Title: Human TIME microvascular endothelial cells: anti-gH immunoprecipitates after binding of HCMV virions versus uninfected cells

Human cytomegalovirus virions carrying the gHgLgO glycoprotein complex, but lacking the pentameric complex because of a stop codon in UL131A, were bound to telomerase-immortalized microvascular endothelial (TIME) cells for one hour on ice. TIME cells lack PDGFRα, the known gHgLgO receptor. The cells and the bound virions were then lysed together, and gH was immunoprecipitated to capture host proteins associated with the viral complex. The comparison is against the same pull-down from cells given no virus.

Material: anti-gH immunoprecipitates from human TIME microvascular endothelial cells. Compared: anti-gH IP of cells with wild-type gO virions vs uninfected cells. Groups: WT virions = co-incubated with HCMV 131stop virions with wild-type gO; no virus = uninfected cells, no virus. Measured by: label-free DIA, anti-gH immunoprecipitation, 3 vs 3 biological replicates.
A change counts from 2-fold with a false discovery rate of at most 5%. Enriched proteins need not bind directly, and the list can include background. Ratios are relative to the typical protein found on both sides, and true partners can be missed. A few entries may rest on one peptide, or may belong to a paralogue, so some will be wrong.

Of 360 proteins tested, 30 were enriched.

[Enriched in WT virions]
Gene name	Protein id	Factor	Same direction in	q
HADHA	P40939	19-fold	3/3	0.003
SLC25A6	P12236	9.5-fold	3/3	0.02
S100A6	P06703	5.8-fold	3/3	0.005
SQSTM1	Q13501	4.6-fold	3/3	0.007
SLC25A3	Q00325	4.6-fold	3/3	0.007
TUBB6	Q9BUF5	3.8-fold	3/3	0.04
SLC25A5	P05141	3.1-fold	3/3	0.03
CAV1	Q03135	2.9-fold	3/3	0.04
LGALS1	P09382	2.8-fold	3/3	0.03

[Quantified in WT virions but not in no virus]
Symbol	Accession	Replicates detected
SDC4	P31431	3/3
SDC1	P18827	3/3
VAMP3	Q15836	3/3
EXOC2	Q96KP1	3/3
FGF2	P09038	3/3
LMF2	Q9BU23	3/3
TGFBR3	Q03167	3/3
EXOC4	Q96A65	3/3
TMEM109	Q9BVC6	3/3
GPX8	Q8TED1	3/3
EXOC3	O60645	3/3
ITCH	Q96J02	3/3
EXOC1	Q9NV70	3/3
VKORC1	Q9BQB6	3/3
MRGPRF	Q96AM1	3/3
S100A11	P31949	3/3
OSBPL8	Q9BZF1	3/3
CCT4	P50991	3/3
NRP1	O14786	3/3
SEC61A1	P61619	3/3
TECR	Q9NZ01	3/3

Heparan sulfate proteoglycans stand out among the proteins found only with virus: syndecan-1, syndecan-4 and betaglycan (TGFBR3, a known gHgLgO-binding protein), together with the heparin-binding growth factor FGF2. Several exocyst components (EXOC2, EXOC3, EXOC4) also appear. The virions were pelleted from culture supernatant of infected fibroblasts, so some co-precipitated host proteins may come from the virus preparation rather than from the TIME cells.